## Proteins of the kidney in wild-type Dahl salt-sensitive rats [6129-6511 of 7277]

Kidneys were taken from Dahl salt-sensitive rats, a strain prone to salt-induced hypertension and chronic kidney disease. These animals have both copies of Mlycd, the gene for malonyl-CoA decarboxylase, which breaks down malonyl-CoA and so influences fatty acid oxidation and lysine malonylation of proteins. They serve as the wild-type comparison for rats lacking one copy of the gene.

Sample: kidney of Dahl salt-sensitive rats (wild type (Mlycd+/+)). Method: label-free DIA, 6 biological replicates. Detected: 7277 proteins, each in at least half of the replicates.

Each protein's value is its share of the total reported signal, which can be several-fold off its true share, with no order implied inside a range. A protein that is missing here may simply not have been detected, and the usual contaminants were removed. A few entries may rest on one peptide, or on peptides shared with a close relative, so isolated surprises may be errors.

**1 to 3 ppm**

A0A140TAA1
A0A8I5Y0K2
A0A8I5ZZC7
A0A8I6A1K5
A0A8I6AC01
A0A8I6AF99
A0A8I6AHX5
A0A8I6APQ8
A0A8I6AU34
A0A8I6GK92
A1A5R3
Aaas
Abcc9
Abcg3l2
Acacb
Acsl5
Actb
Adamts1
Adprm
Ap4b1
Ap4e1
Ap5b1
Aph1bl2
Apoc4
Arhgap12
Arhgef10
Arhgef15
Armcx3
Asb6
Atg9a
Atp7b
Atxn3
B2B9A9
Bad
Bcl2
Bhlhe40
Birc2
Bltp1
Bltp2
Bmal1
Bms1
Bnip2
Bod1l1
Bpnt2
Brd3
Brwd1
Bud23
Camsap1
Camsap2
Casr
Ccdc174
Ccdc80
Cd14
Cdc27
Cdk12
Cdkn1c
Cenpe
Cep170b
Cep250
Chac2
Chad
Chmp4c
Cic
Clk3
Cluap1
Cnot4
Coil
Cops7b
Creld2
Cry2
Crybg3
Csap1
Ctf1
Ctnna3
Cul7
Cwc15
Cwc22
Cxhxorf38
Cyp2c11
Cyp2d4
Cyp2j3
D3ZKC8
D3ZMB4
Daglb
Dalrd3
Dap
Dapk1
Dcdc2
Dcp2
Dctpp1
Ddx24
Ddx49
Ddx52
Dennd5a
Dennd6a
Depdc5
Dgcr8
Dgkz
Dhx32
Dhx37
Dhx40
Dip2a
Dnajc16
Dock10
Dock9
Dph7
Dpp9
Dvl2
Eed
Efhc2
Elovl5
ENSRNOG00000062438
Eogt
Epb41l4b
Ercc1
Evc
Exosc7
F1LU76
F6T7Z2
Faah
Faim
Fchsd2
Fcrl2
Fem1a
Fer
Fgd3
Fgfrl1
Fgl2
Filip1l
Flcn
Fli1
Fra10ac1
Frk
Fth1
Fyb1
Gabpb2
Galnt11
Gfod2
Ggps1
Gle1
Gne
Gprasp1
Grik4
Gtf2h2
Gxylt1
Gyg1
Helb
Higd1a
Hps4
Ibtk
Ifit2
Ift81
Igfbp5
Igfbp6
Ighv3-72l1
Immp2l
Ints6
Ints8
Ipo13
Iqce
Irf2
Irf5
Jmjd6
Jmjd8
Kalrn
Katna1
Kazn
Kbtbd2
Kdm5a
Keap1
Kif13a
Kifc1
Kit
Klhl42
Krit1
Limk2
Lmo2
LOC100910341
Lox
Lpin3
Lrch1
Lrrc8e
Lysmd2
Map2k5
Map7d1
Mapre3
Mast3
Mdn1
Metap1d
Mettl17
Mfap4
Mical1
Micu2
Mier1
Mindy2
Mindy3
Mitd1
Mlh1
Mon1b
Morc3
Mospd1
Mphosph10
Mphosph6
Mrpl3
Mtmr11
Naaladl2
Nacc1
Nbea
Ncdn
Ncf4
Ndc1
Nedd1
Nefl
Nelfa
Nfatc2ip
Nfyb
Nmd3
Nop16
Nos1
Nprl2
Nqo1
Nsa2
Nt5dc2
Or52h7
Padi2
Paxip1
Pcdh12
Pcf11
Pcid2
Pdzd2
Pex11b
Phactr1
Phf11
Phf8
Pi4k2b
Pick1
Pigm
Pih1d1
Pja1
Plcd3
Poldip3
Polg
Poli
Polr2m
Polr3b
Polr3g
Pomgnt1
Ppan
Ppil4
Ppip5k1
Ppp1r14a
Ppp6r2
Prkd3
Prom2
Ptcd1
Ptgs1
Ptgs2
Ptpn4
Ptprn2
Q6AY72 – UPF0449 protein C19orf25 homolog
Q8VHC1
Qtrt2
Ralgdsl1
Ramac
Rap2c
Rassf6
Rell1
Retreg3
Rfc5
Rfx5
Rif1
Rin2
Rnaseh2b
Rnaseh2c
Rnf167
Rnf25
Rpap1
Rpp40
Rps19bp1
Rps6kc1
Rreb1
Ryr2
Samd4b
Sema4d
Senp1
Sesn3
Sfswap
Sft2d3
Sgf29
Sgk3
Sh3tc2
Shank2
Sharpin
She
Sidt2
Sik2
Sik3
Sirt1
Slain2
Slc35c1
Slc51b
Smad4
Smarcad1
Smarcal1
Smc6
Smg5
Smg8
Smpdl3a
Smug1
Smyd2
Snip1
Snrk
Sntb1
Snx24
Sp1
Sp3
Spg11
Spint1
Srek1
Ssh2
St3gal5
St6gal1
Stard4
Sult1c1
Surf2
Surf6
Synm
Synpo2l
Sypl2
Taf11
Taf4
Tasor
Tbc1d2
Tcp11l1
Terf2ip
Tie1
Tmem134
Tmem161b
Tmem168
Tmem263
Tmem68
Tmem79
Tnfaip1
Tnfaip2
Tor3a
Tp53bp2
Tprkb
Trim24
Trim35
Trim65
Trps1
Trub2
Tsen54
Tspan33
Tspan7
Tsx
Ttc32
Tut4
Twnk
Txnip
Uri1
Usp2
Usp20
Utp14a
Uxs1
Vps37b
Vsig1
Wdr19
Wdr36
Wdr4
Wdr47
Wdr54
Wdr6
Wdr74
Wrap53
Wwp2
Zc3hav1
Zfp185
Zfp592
Zfp598
Zfp697
Zfp800
Znf148